# Serum proteome of female mice from an oocyte-ablation model of premature ovarian insufficiency and controls, after abundant-protein depletion (1 to 371 of 743)

Serum was collected from adult female mice and depleted of its most abundant proteins with an affinity spin column before analysis. Some animals carried a diphtheria toxin receptor knocked in downstream of the oocyte gene Ddx4. Treating them with diphtheria toxin kills oocytes, modelling premature ovarian insufficiency with high FSH and low estradiol. The others were controls, and both groups are pooled here.

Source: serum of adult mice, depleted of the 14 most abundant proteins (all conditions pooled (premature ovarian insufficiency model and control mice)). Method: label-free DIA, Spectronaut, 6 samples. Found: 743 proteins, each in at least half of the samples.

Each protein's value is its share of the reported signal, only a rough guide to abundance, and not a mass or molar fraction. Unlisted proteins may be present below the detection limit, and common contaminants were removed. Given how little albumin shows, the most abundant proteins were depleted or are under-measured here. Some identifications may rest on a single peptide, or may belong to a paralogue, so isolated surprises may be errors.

gene	amount (%)
Pf4	13
Apoe	8
Apoa1	6.1
Hbb-b1	5.9
Vtn	4.8
Hba	4
Pltp	4
Apob	3.5
Alb	3.5
Cpn1	3.2
Kng1	3.1
F2	3.1
Hrg	2.8
F5	2.4
Timp3	2.4
Slpi	1.6
C3	1.2
Clec3b	1.1
Serpinc1	1.1
Clu	0.95
F11	0.85
Spp2	0.82
Apoc1	0.75
Pzp	0.7
Apoa2	0.7
Camp	0.67
Gpx3	0.61
Itih4	0.59
Igfbp3	0.57
Serpina1b	0.54
Lbp	0.54
Apoc3	0.49
Cpb2	0.46
C4b	0.45
Gsn	0.44
Igfbp5	0.41
Lipc	0.33
Prg4	0.32
Mug1	0.32
Saa4	0.3
Serpinf2	0.3
Ighm	0.3
Apoa4	0.29
Serpine2	0.25
Fga	0.24
Mmrn1	0.22
Pon1	0.21
Thbs1	0.2
Serpina3k	0.19
Apoc2	0.18
Postn	0.18
Klkb1	0.18
F12	0.18
Ang	0.18
Itih1	0.17
Serpina1d	0.16
Apom	0.16
Serpina3m	0.16
Igfals	0.16
Ahsg	0.15
H2-Q10	0.14
Itih2	0.14
Ttr	0.14
Cxcl5	0.14
Igkc	0.13
Ces1c	0.13
Fgg	0.13
Fgb	0.11
Aspn	0.1
Fn1	0.1
Qsox1	0.1
Apoc4	0.1
Serpina1a/Serpina1c	0.091
Cfh	0.091
Cpn2	0.091
Actb	0.086
Rac1	0.082
Tln1	0.08
Serpind1	0.076
H2-D1	0.072
Adgre5	0.07
Lcat	0.07
Rap1a	0.069
Ehd4	0.067
Igf1	0.066
Gp1ba	0.065
Itih3	0.065
C4bpa	0.063
Tf	0.06
Pla1a	0.06
Serping1	0.059
Cfb	0.057
Ambp	0.056
Cd5l	0.055
Plg	0.055
Eef1a2	0.054
Tuba1a	0.054
F10	0.053
Lum	0.053
Trap1	0.051
P03987	0.049
Cdh1	0.048
Lect2	0.048
Asl	0.047
Igfbp4	0.047
F7	0.047
Apoh	0.046
Rab8b	0.046
Sap18	0.045
Vat1	0.045
Apoa5	0.044
Rarres2	0.043
Ran	0.043
Gpld1	0.042
Angpt1	0.042
Wnt10b	0.04
Fermt3	0.04
A1bg	0.039
Hpx	0.038
Pkm	0.038
Antxr2	0.037
Ecm1	0.036
Man1a1	0.036
Tubb4b	0.035
Cfl1	0.035
Crp	0.034
P01631	0.034
Rap1b	0.033
P01864	0.031
Serpina3n	0.03
Ehd3	0.03
C8b	0.029
B2m	0.029
Arf3/Arf1	0.029
Pdgfb	0.029
Clec11a	0.029
Rab33b	0.028
Tuba4a	0.028
Hsp90ab1	0.028
C5	0.028
Ighg1	0.027
Ogn	0.027
H2ac4/H2ac6/H2ac7/…	0.027
Igfbp2	0.027
Ilk	0.027
Npl	0.027
Ppib	0.026
Lpl	0.026
Psap	0.026
H2-Q8	0.025
Azgp1	0.025
Qsox2	0.024
Tfpi	0.023
Flna	0.023
Cp	0.023
Fyb1	0.023
Mgp	0.023
Hsp90b1	0.022
Prl	0.022
Gltpd2	0.022
Hmgb1	0.021
Hsp90aa1	0.021
Xirp2	0.021
Sytl4	0.021
Dstn	0.02
Gc	0.019
Ctla2a	0.019
P01723	0.019
Msn	0.019
Adgrf5	0.019
Ckm	0.019
H2-K1	0.019
Psme2	0.019
C9	0.019
C8a	0.018
Cdc42	0.018
F13b	0.017
Slc4a1	0.017
Serpina10	0.017
Tubb1	0.017
Tcn2	0.017
P01637	0.017
Cbr2	0.016
Lyz1	0.016
Plek	0.016
Serpinf1	0.016
C8g	0.016
Rab11b	0.015
Cyp4a14	0.015
Pla2g7	0.015
Lman2	0.015
Ca6	0.015
Angptl3	0.015
Ehd1	0.014
Bpifb3	0.014
Dkk1	0.014
Itgb1	0.014
Pglyrp2	0.014
C1s1	0.014
Atp6ap2	0.014
Pcdh12	0.013
Arf5	0.013
Efemp1	0.013
Adh1	0.013
H4c1	0.013
Tubb2a	0.013
Ighg2b	0.013
Gkn2	0.013
Itgb3	0.013
Prelp	0.013
Fbln1	0.013
Myh9	0.013
Tnnt3	0.013
Cxcl12	0.012
Cse1l	0.012
Fhod1	0.012
Arhgap1	0.012
Hyou1	0.012
C1qb	0.011
Cfi	0.011
C1qa	0.011
Fhl1	0.011
Rnase4	0.011
Igfbp6	0.011
F13a1	0.011
Mbl2	0.011
Eif2s2	0.011
Inhca	0.011
C1qc	0.011
P01675	0.01
Antxr1	0.01
P01786	0.01
B4galt1	0.01
Parvb	0.01
Agt	0.01
Bpifb1	0.0099
Adipoq	0.0098
Hpse	0.0098
Lifr	0.0098
Gpx1	0.0097
Hspa8	0.0097
P01801	0.0097
Gbp3	0.0097
Csrp1	0.0096
Jchain	0.0096
Igfbp7	0.0096
Notch3	0.0096
Rps25	0.0095
Pm20d1	0.0095
Kiaa0319l	0.0094
Hgfac	0.0093
Pdap1	0.0093
Syncrip	0.0093
Sptb	0.0092
Vcl	0.0092
Chad	0.0092
Rab10	0.009
Cfp	0.009
Kpnb1	0.0089
Arf4	0.0089
Clec10a	0.0088
Eif5	0.0087
P01654	0.0086
Pcbp1	0.0086
Itga2	0.0086
Epb41	0.0086
Pla2g4a	0.0086
Ltbp1	0.0086
Pros1	0.0086
Apcs	0.0085
Grk6	0.0085
Fkbp3	0.0084
Bpifa1	0.0084
Diaph1	0.0084
Sar1b	0.0083
Cavin2	0.0082
Plin4	0.0082
Uba1	0.0081
Pcyox1	0.0081
Masp2	0.0081
Ppp2r1a	0.0081
Cnp	0.0081
Lrig3	0.008
Arhgap18	0.008
Fetub	0.008
Eno1	0.008
Itgav	0.0079
Defa6/Defa9/Defa11/…	0.0077
H1-2	0.0077
Mmp19	0.0077
Iqgap1	0.0077
Naca	0.0076
Reln	0.0075
Rps5	0.0075
Cap1	0.0075
Rpl12	0.0074
Lims1	0.0074
Rab8a	0.0073
Spon1	0.0073
Capns1	0.0073
Lipg	0.0073
Rac2	0.0073
Myl6	0.0073
Ehd2	0.0072
Acta2	0.0069
Pcbp2	0.0069
Eif3j1	0.0069
Selenop	0.0069
Snx2	0.0069
Ptpn6	0.0068
Eif2s3x	0.0068
Itga2b	0.0068
Ifi27l2b	0.0068
Krt20	0.0067
Eef1g	0.0067
Psme1	0.0067
Rhoa	0.0066
Eif1a	0.0066
Spta1	0.0065
Serbp1	0.0065
Eif1ax	0.0063
Hmgb2	0.0061
Alox12	0.0061
Itgb2	0.0061
Habp2	0.006
P18528	0.0059
P01750	0.0059
Hmgn2	0.0059
Tsku	0.0059
Gltp	0.0058
Iigp1	0.0058
Capn1	0.0058
Psmd11	0.0058
Mthfd1	0.0058
Svep1	0.0057
Cryab	0.0057
Nsf	0.0057
Rpl22	0.0056
Marcks	0.0055
Rps18	0.0055
Uso1	0.0055
Tgfb1	0.0055
Cltc	0.0054
Pin4	0.0054
Phgdh	0.0054
Metap2	0.0053
P01644	0.0053
Dnase1l3	0.0053
Abcf1	0.0053
Ngp	0.0051
Bag6	0.0051
Pcolce	0.0051
Dnm1l	0.0051
Smoc1	0.005
Tff1	0.005
Rps19	0.0049
Igfbp1	0.0049
Ush1g	0.0049
Serpina3c	0.0049
P06330	0.0048
Rps3a	0.0048
H2bc7/H2bc14/H2bc3/…	0.0048
Nans	0.0047
Pfkm	0.0047
Egfr	0.0047
Clec3a	0.0047
Dnm2	0.0047
Arf6	0.0046
S100a9	0.0046
Pgk1	0.0046
H1-3	0.0045

Platelet factor 4 leads the list, reflecting its release from platelets as blood clots during serum preparation, followed by apolipoproteins, coagulation factors and protease inhibitors typical of plasma. Hemoglobin chains rank high, which points to some red-cell lysis during sample handling. Albumin and other abundant proteins remain well represented, so depletion was only partial; the column kit is designed for human proteins.